## Protein abundance in parental MDA-MB-436 human triple-negative breast cancer cells (1 to 327 of 1636)

Whole-cell protein extracts from the human triple-negative breast cancer line MDA-MB-436 were analysed by label-free mass spectrometry. These parental cells are the doxorubicin-sensitive reference for lines selected for resistance to this anthracycline. Proteins were recovered from the protein fraction of a combined lipid, metabolite and protein extraction.

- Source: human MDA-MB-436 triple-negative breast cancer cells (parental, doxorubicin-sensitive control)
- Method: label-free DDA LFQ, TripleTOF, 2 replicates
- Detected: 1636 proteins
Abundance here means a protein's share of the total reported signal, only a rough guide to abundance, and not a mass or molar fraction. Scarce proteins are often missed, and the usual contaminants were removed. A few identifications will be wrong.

rank	gene	protein	amount (ppm)
1	HSPD1	60 kDa heat shock protein, mitochondrial	35000
2	GAPDH	Glyceraldehyde-3-phosphate dehydrogenase	27000
3	ENO1	Alpha-enolase	23000
4	HSPA8	Heat shock cognate 71 kDa protein	21000
5	EEF1A1/EEF1A1P5	Elongation factor 1-alpha 1	19000
6	NPM1	Nucleophosmin	18000
7	HSP90AB1	Heat shock protein HSP 90-beta	16000
8	ANXA2/ANXA2P2	Annexin A2	15000
9	TPI1	Triosephosphate isomerase	14000
10	AHNAK	Neuroblast differentiation-associated protein AHNAK	13000
11	CFL1	Cofilin-1	11000
12	YWHAE	14-3-3 protein epsilon	10000
13	PPIA	Peptidyl-prolyl cis-trans isomerase A	9400
14	S100A11	Protein S100-A11	9300
15	STIP1	Stress-induced-phosphoprotein 1	9200
16	ANXA1	Annexin A1	8500
17	VIM	Vimentin	8400
18	HNRNPK	Heterogeneous nuclear ribonucleoprotein K	8300
19	TAGLN2	Transgelin-2	7900
20	EEF1D	Elongation factor 1-delta	7700
21	TXN	Thioredoxin	7600
22	PGK1	Phosphoglycerate kinase 1	7500
23	NCL	Nucleolin	7100
24	ATP5F1B	ATP synthase F(1) complex subunit beta, mitochondrial	7000
25	PRDX1	Peroxiredoxin-1	7000
26	SET/SETSIP	Protein SET	7000
27	FLNA	Filamin-A	6900
28	HSPA1B/HSPA1A	Heat shock 70 kDa protein 1B	6700
29	HSPA5	Endoplasmic reticulum chaperone BiP	6600
30	TPM4	Tropomyosin alpha-4 chain	6500
31	LMNA	Prelamin-A/C	6400
32	CALR	Calreticulin	6400
33	HSPB1	Heat shock protein beta-1	6300
34	HSPE1	10 kDa heat shock protein, mitochondrial	6100
35	PKM	Pyruvate kinase PKM	6000
36	EIF5A/EIF5AL1/EIF5A2	Eukaryotic translation initiation factor 5A-1	5300
37	HSPA9	Stress-70 protein, mitochondrial	5200
38	HSP90AA1	Heat shock protein HSP 90-alpha	4900
39	LDHB	L-lactate dehydrogenase B chain	4800
40	PDIA3	Protein disulfide-isomerase A3	4800
41	LGALS1	Galectin-1	4400
42	CALU	Calumenin	4200
43	ALDOA	Fructose-bisphosphate aldolase A	4200
44	ACTN4	Alpha-actinin-4	4100
45	H4C1	Histone H4	4000
46	RPLP2	Large ribosomal subunit protein P2	4000
47	ACTC1/ACTG2/ACTA1/…	Actin, alpha cardiac muscle 1	3900
48	CCT2	T-complex protein 1 subunit beta	3700
49	UBE2V1	Ubiquitin-conjugating enzyme E2 variant 1	3600
50	HNRNPA2B1	Heterogeneous nuclear ribonucleoproteins A2/B1	3600
51	EEF2	Elongation factor 2	3600
52	LDHA	L-lactate dehydrogenase A chain	3500
53	ANXA5	Annexin A5	3500
54	EEF1B2	Elongation factor 1-beta	3500
55	NASP	Nuclear autoantigenic sperm protein	3500
56	EIF4A1	Eukaryotic initiation factor 4A-I	3400
57	ATP5F1A	ATP synthase F(1) complex subunit alpha, mitochondrial	3400
58	MDH2	Malate dehydrogenase, mitochondrial	3400
59	HNRNPM	Heterogeneous nuclear ribonucleoprotein M	3400
60	PFN1	Profilin-1	3300
61	RPS3A	Small ribosomal subunit protein eS1	3200
62	HSP90B1	Endoplasmin	3100
63	HNRNPA1/HNRNPA1L2	Heterogeneous nuclear ribonucleoprotein A1	3100
64	HMGB1/HMGB1P1	High mobility group protein B1	3100
65	RPSA	Small ribosomal subunit protein uS2	3100
66	TUBB	Tubulin beta chain	3000
67	NUDC	Nuclear migration protein nudC	3000
68	PSME1	Proteasome activator complex subunit 1	3000
69	RPLP0/RPLP0P6	Large ribosomal subunit protein uL10	2900
70	NAP1L1	Nucleosome assembly protein 1-like 1	2800
71	PRDX5	Peroxiredoxin-5, mitochondrial	2800
72	SOD2	Superoxide dismutase [Mn], mitochondrial	2800
73	CCT8	T-complex protein 1 subunit theta	2800
74	PDIA6	Protein disulfide-isomerase A6	2800
75	SSB	Lupus La protein	2600
76	FKBP4	Peptidyl-prolyl cis-trans isomerase FKBP4	2500
77	MYL6	Myosin light polypeptide 6	2500
78	NAMPT	Nicotinamide phosphoribosyltransferase	2500
79	NME2/NME2P1	Nucleoside diphosphate kinase B	2500
80	YWHAQ	14-3-3 protein theta	2500
81	SRSF1	Serine/arginine-rich splicing factor 1	2500
82	RPL5	Large ribosomal subunit protein uL18	2500
83	SERBP1	SERPINE1 mRNA-binding protein 1	2400
84	C1QBP	Complement component 1 Q subcomponent-binding protein, mitochondrial	2400
85	PGAM1	Phosphoglycerate mutase 1	2400
86	P4HB	Protein disulfide-isomerase	2400
87	CALM3/CALM2/CALM1	Calmodulin-3	2400
88	MAGEA4	Melanoma-associated antigen 4	2400
89	PPA1	Inorganic pyrophosphatase	2400
90	TKT	Transketolase	2400
91	MYL12A/MYL12B	Myosin regulatory light chain 12A	2300
92	EIF4H	Eukaryotic translation initiation factor 4H	2300
93	VCL	Vinculin	2300
94	RPLP1	Large ribosomal subunit protein P1	2200
95	ANP32E	Acidic leucine-rich nuclear phosphoprotein 32 family member E	2200
96	PPIB	Peptidyl-prolyl cis-trans isomerase B	2200
97	CCT4	T-complex protein 1 subunit delta	2100
98	VCP	Transitional endoplasmic reticulum ATPase	2100
99	CCT5	T-complex protein 1 subunit epsilon	2100
100	GSTP1	Glutathione S-transferase P	2000
101	CCT6A	T-complex protein 1 subunit zeta	2000
102	MYH9	Myosin-9	2000
103	ST13/ST13P5/ST13P4	Hsc70-interacting protein	2000
104	MSN	Moesin	2000
105	HNRNPC	Heterogeneous nuclear ribonucleoproteins C1/C2	1900
106	PSME2	Proteasome activator complex subunit 2	1900
107	EEF1G	Elongation factor 1-gamma	1900
108	PRDX2	Peroxiredoxin-2	1800
109	NACA	Nascent polypeptide-associated complex subunit alpha	1800
110	UCHL1	Ubiquitin carboxyl-terminal hydrolase isozyme L1	1800
111	TPT1	Translationally-controlled tumor protein	1800
112	RPS19	Small ribosomal subunit protein eS19	1800
113	HNRNPH1	Heterogeneous nuclear ribonucleoprotein H	1800
114	RPS3	Small ribosomal subunit protein uS3	1800
115	ANP32A	Acidic leucine-rich nuclear phosphoprotein 32 family member A	1800
116	AKR1B1	Aldo-keto reductase family 1 member B1	1800
117	KRT18	Keratin, type I cytoskeletal 18	1800
118	UBA1	Ubiquitin-like modifier-activating enzyme 1	1700
119	TPM3	Tropomyosin alpha-3 chain	1700
120	SYNCRIP	Heterogeneous nuclear ribonucleoprotein Q	1700
121	CCT7	T-complex protein 1 subunit eta	1700
122	CCT3	T-complex protein 1 subunit gamma	1700
123	SFPQ	Splicing factor, proline- and glutamine-rich	1700
124	FUS	RNA-binding protein FUS	1700
125	YWHAG	14-3-3 protein gamma	1700
126	PHGDH	D-3-phosphoglycerate dehydrogenase	1600
127	PRDX6	Peroxiredoxin-6	1600
128	ALDH1A3	Retinaldehyde dehydrogenase 3	1600
129	CSE1L	Exportin-2	1600
130	PSAP	Prosaposin	1500
131	PARK7	Parkinson disease protein 7	1500
132	G3BP1	Ras GTPase-activating protein-binding protein 1	1500
133	RCN1	Reticulocalbin-1	1500
134	VDAC1	Non-selective voltage-gated ion channel VDAC1	1500
135	RPS12	Small ribosomal subunit protein eS12	1500
136	GPI	Glucose-6-phosphate isomerase	1400
137	HNRNPD	Heterogeneous nuclear ribonucleoprotein D0	1400
138	SRSF3	Serine/arginine-rich splicing factor 3	1400
139	FH	Fumarate hydratase, mitochondrial	1400
140	CD44	CD44 antigen	1400
141	RAN	GTP-binding nuclear protein Ran	1400
142	FUBP1	Far upstream element-binding protein 1	1400
143	PCBP1	Poly(rC)-binding protein 1	1400
144	MDH1	Malate dehydrogenase, cytoplasmic	1400
145	TRMT112	Multifunctional methyltransferase subunit TRM112-like protein	1400
146	RPL12	Large ribosomal subunit protein uL11	1400
147	SERPINH1	Serpin H1	1300
148	FSCN1	Fascin	1300
149	PA2G4	Proliferation-associated protein 2G4	1300
150	YBX1	Y-box-binding protein 1	1300
151	CLIC1	Chloride intracellular channel protein 1	1300
152	RACK1	Small ribosomal subunit protein RACK1	1300
153	HMGB3	High mobility group protein B3	1300
154	RAD23B	UV excision repair protein RAD23 homolog B	1300
155	ARF1/ARF3	ADP-ribosylation factor 1	1300
156	RAB11B	Ras-related protein Rab-11B	1300
157	GLRX3	Glutaredoxin-3	1300
158	TCP1	T-complex protein 1 subunit alpha	1200
159	AK2	Adenylate kinase 2, mitochondrial	1200
160	RPS18	Small ribosomal subunit protein uS13	1200
161	RANBP1	Ran-specific GTPase-activating protein	1200
162	RPL11	Large ribosomal subunit protein uL5	1200
163	TRIM28	Transcription intermediary factor 1-beta	1200
164	MAP4	Microtubule-associated protein 4	1200
165	SQSTM1	Sequestosome-1	1200
166	RPS7	Small ribosomal subunit protein eS7	1200
167	KRT8	Keratin, type II cytoskeletal 8	1200
168	CAPRIN1	Caprin-1	1200
169	PRKCSH	Glucosidase 2 subunit beta	1200
170	RPL4	Large ribosomal subunit protein uL4	1200
171	DNAJC8	DnaJ homolog subfamily C member 8	1200
172	SUB1	Activated RNA polymerase II transcriptional coactivator p15	1200
173	H1-2	Histone H1.2	1200
174	SPTAN1	Spectrin alpha chain, non-erythrocytic 1	1200
175	PABPC1	Polyadenylate-binding protein 1	1200
176	RPS4X	Small ribosomal subunit protein eS4, X isoform	1100
177	PHB1	Prohibitin 1	1100
178	MAPRE1	Microtubule-associated protein RP/EB family member 1	1100
179	PTMA	Prothymosin alpha	1100
180	CANX	Calnexin	1100
181	PLS3	Plastin-3	1100
182	TUFM	Elongation factor Tu, mitochondrial	1100
183	ANXA6	Annexin A6	1100
184	XRCC6	X-ray repair cross-complementing protein 6	1100
185	HNRNPU	Heterogeneous nuclear ribonucleoprotein U	1100
186	RPS27A	Ubiquitin-ribosomal protein eS31 fusion protein	1100
187	RPS5	Small ribosomal subunit protein uS7	1100
188	HDGF	Hepatoma-derived growth factor	1100
189	CAP1	Adenylyl cyclase-associated protein 1	1100
190	GANAB	Neutral alpha-glucosidase AB	1100
191	PEA15	Astrocytic phosphoprotein PEA-15	1100
192	PLIN3	Perilipin-3	1100
193	YWHAB	14-3-3 protein beta/alpha	1000
194	USP14	Ubiquitin carboxyl-terminal hydrolase 14	1000
195	ARHGDIA	Rho GDP-dissociation inhibitor 1	1000
196	CYCS	Cytochrome c	1000
197	PTGES3	Prostaglandin E synthase 3	1000
198	MIF	Macrophage migration inhibitory factor	1000
199	HNRNPA3	Heterogeneous nuclear ribonucleoprotein A3	1000
200	EIF2S2	Eukaryotic translation initiation factor 2 subunit 2	980
201	MATR3	Matrin-3	980
202	PEBP1	Phosphatidylethanolamine-binding protein 1	970
203	PAICS	Bifunctional phosphoribosylaminoimidazole carboxylase/phosphoribosylaminoimidazole succinocarboxamide synthetase	960
204	RPL6	Large ribosomal subunit protein eL6	950
205	RPL7	Large ribosomal subunit protein uL30	950
206	HNRNPAB	Heterogeneous nuclear ribonucleoprotein A/B	950
207	HNRNPF	Heterogeneous nuclear ribonucleoprotein F	940
208	RPS2	Small ribosomal subunit protein uS5	940
209	CAPNS1	Calpain small subunit 1	930
210	TPD52L2	Tumor protein D54	920
211	RPL10A	Large ribosomal subunit protein uL1	920
212	S100A6	Protein S100-A6	910
213	TUBB8	Tubulin beta-8 chain	900
214	TRAP1	Heat shock protein 75 kDa, mitochondrial	890
215	PSMA5	Proteasome subunit alpha type-5	880
216	EIF3J	Eukaryotic translation initiation factor 3 subunit J	880
217	UBQLN1	Ubiquilin-1	870
218	SLC25A6	ADP/ATP translocase 3	870
219	DDX3X/DDX3Y	ATP-dependent RNA helicase DDX3X	860
220	HINT1	Adenosine 5'-monophosphoramidase HINT1	860
221	PTBP1	Polypyrimidine tract-binding protein 1	860
222	TALDO1	Transaldolase	860
223	ACTN1	Alpha-actinin-1	860
224	MARCKS	Myristoylated alanine-rich C-kinase substrate	850
225	AKAP12	A-kinase anchor protein 12	850
226	CBX3	Chromobox protein homolog 3	850
227	VDAC2	Non-selective voltage-gated ion channel VDAC2	840
228	SRSF2	Serine/arginine-rich splicing factor 2	840
229	HSPA4	Heat shock 70 kDa protein 4	830
230	HMGB2	High mobility group protein B2	830
231	RBM8A	RNA-binding protein 8A	820
232	RPS10	Small ribosomal subunit protein eS10	810
233	CTTN	Src substrate cortactin	810
234	RPS17	Small ribosomal subunit protein eS17	800
235	DDX39B	Spliceosome RNA helicase DDX39B	800
236	SNRPD1	Small nuclear ribonucleoprotein Sm D1	800
237	GLO1	Lactoylglutathione lyase	800
238	PFDN2	Prefoldin subunit 2	790
239	AK1	Adenylate kinase isoenzyme 1	790
240	RPS25	Small ribosomal subunit protein eS25	790
241	RPL3	Large ribosomal subunit protein uL3	790
242	GDI2	Rab GDP dissociation inhibitor beta	790
243	HSPH1	Heat shock protein 105 kDa	790
244	LRPAP1	Alpha-2-macroglobulin receptor-associated protein	780
245	VBP1	Prefoldin subunit 3	780
246	ECHS1	Enoyl-CoA hydratase, mitochondrial	770
247	CBR1	Carbonyl reductase [NADPH] 1	770
248	DNAJA1	DnaJ homolog subfamily A member 1	770
249	ANP32B	Acidic leucine-rich nuclear phosphoprotein 32 family member B	770
250	PDCD5	Programmed cell death protein 5	760
251	SNRPD2	Small nuclear ribonucleoprotein Sm D2	750
252	BTF3	Transcription factor BTF3	740
253	DDX5	Probable ATP-dependent RNA helicase DDX5	730
254	IQGAP1	Ras GTPase-activating-like protein IQGAP1	730
255	SRSF6	Serine/arginine-rich splicing factor 6	730
256	SF3B2	Splicing factor 3B subunit 2	730
257	EZR	Ezrin	730
258	PARP1	Poly [ADP-ribose] polymerase 1	720
259	EBNA1BP2	Probable rRNA-processing protein EBP2	720
260	EIF3F	Eukaryotic translation initiation factor 3 subunit F	710
261	PSMA7	Proteasome subunit alpha type-7	710
262	TLN1	Talin-1	700
263	EDF1	Endothelial differentiation-related factor 1	700
264	RAB1A	Ras-related protein Rab-1A	700
265	ATP5PD	ATP synthase peripheral stalk subunit d, mitochondrial	690
266	BANF1	Barrier-to-autointegration factor	680
267	SRP14	Signal recognition particle 14 kDa protein	680
268	ENO2	Gamma-enolase	670
269	YARS1	Tyrosine--tRNA ligase, cytoplasmic	670
270	LAP3	Cytosol aminopeptidase	670
271	STMN1	Stathmin	670
272	GRPEL1	GrpE protein homolog 1, mitochondrial	650
273	HPCAL1/HPCA	Hippocalcin-like protein 1	650
274	RPL9	Large ribosomal subunit protein uL6	650
275	KHDRBS1	KH domain-containing, RNA-binding, signal transduction-associated protein 1	650
276	DNAJB1	DnaJ homolog subfamily B member 1	650
277	U2AF2	Splicing factor U2AF 65 kDa subunit	640
278	PSMA1	Proteasome subunit alpha type-1	640
279	RPS13	Small ribosomal subunit protein uS15	640
280	UQCRH	Cytochrome b-c1 complex subunit 6, mitochondrial	640
281	PCNA	Proliferating cell nuclear antigen	630
282	DLD	Dihydrolipoyl dehydrogenase, mitochondrial	630
283	WDR1	WD repeat-containing protein 1	630
284	RPS20	Small ribosomal subunit protein uS10	630
285	CAPZA1	F-actin-capping protein subunit alpha-1	630
286	PGD	6-phosphogluconate dehydrogenase, decarboxylating	620
287	EWSR1	RNA-binding protein EWS	620
288	FKBP1A	Peptidyl-prolyl cis-trans isomerase FKBP1A	620
289	CTSD	Cathepsin D	610
290	TXLNA	Alpha-taxilin	610
291	ATP5PO	ATP synthase peripheral stalk subunit OSCP, mitochondrial	610
292	EIF4B	Eukaryotic translation initiation factor 4B	610
293	PLEC	Plectin	610
294	ALYREF	THO complex subunit 4	600
295	SRSF7	Serine/arginine-rich splicing factor 7	600
296	DCTN2	Dynactin subunit 2	600
297	RTRAF	RNA transcription, translation and transport factor protein	600
298	DBI	Acyl-CoA-binding protein	600
299	SNRPD3	Small nuclear ribonucleoprotein Sm D3	600
300	PPP2R1A	Serine/threonine-protein phosphatase 2A 65 kDa regulatory subunit A alpha isoform	600
301	PUF60	Poly(U)-binding-splicing factor PUF60	590
302	PSMC1	26S proteasome regulatory subunit 4	590
303	RPS8	Small ribosomal subunit protein eS8	590
304	TXNRD1	Thioredoxin reductase 1, cytoplasmic	590
305	ABRACL	Costars family protein ABRACL	590
306	ILF3	Interleukin enhancer-binding factor 3	590
307	NSFL1C	NSFL1 cofactor p47	580
308	IDH2	Isocitrate dehydrogenase [NADP], mitochondrial	580
309	NONO	Non-POU domain-containing octamer-binding protein	580
310	SSBP1	Single-stranded DNA-binding protein, mitochondrial	580
311	PSMD11	26S proteasome non-ATPase regulatory subunit 11	580
312	RBBP7	Histone-binding protein RBBP7	580
313	LRPPRC	Leucine-rich PPR motif-containing protein, mitochondrial	570
314	LAMP1	Lysosome-associated membrane glycoprotein 1	570
315	TPM2	Tropomyosin beta chain	570
316	HPRT1	Hypoxanthine-guanine phosphoribosyltransferase	570
317	RPS16	Small ribosomal subunit protein uS9	560
318	BZW1	eIF5-mimic protein 2	560
319	SNRPN/SNRPB	Small nuclear ribonucleoprotein-associated protein N	560
320	TFG	Protein TFG	560
321	EIF1	Eukaryotic translation initiation factor 1	560
322	STRAP	Serine-threonine kinase receptor-associated protein	560
323	FAM50A	Protein FAM50A	550
324	RAC1/RAC3/RAC2	Ras-related C3 botulinum toxin substrate 1	550
325	RPS9	Small ribosomal subunit protein uS4	550
326	EIF2S1	Eukaryotic translation initiation factor 2 subunit 1	550
327	CACYBP	Calcyclin-binding protein	550

Glycolytic enzymes (GAPDH, ENO1, TPI1, PGK1), chaperones such as HSPD1, HSPA8 and HSP90AB1, and translation factors dominate the top of the list, as expected for a proliferating cultured line. Vimentin, AHNAK and annexins A1 and A2 are prominent, which fits the mesenchymal-like character of MDA-MB-436. Values are each protein's share of the total measured protein signal, not absolute amounts.